Title: Danio rerio Cathepsin Z (LOC100333521) [A0A8M1RDC6]

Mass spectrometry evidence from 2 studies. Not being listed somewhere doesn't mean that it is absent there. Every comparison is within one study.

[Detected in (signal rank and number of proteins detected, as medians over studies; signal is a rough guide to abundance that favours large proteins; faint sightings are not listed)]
PAC2 cells | #3300 of 6400 (1 study)
embryo | #4800 of 7700 (1 study)

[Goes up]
zebrafish PAC2 embryonic cell line cultured cells | day 28 (late stationary phase) vs day 4 (early exponential phase) | 2.7x (n=3)
zebrafish PAC2 embryonic cell line cultured cells | day 18 (early stationary phase) vs day 7 (mid-exponential phase) | 1.9x (n=3)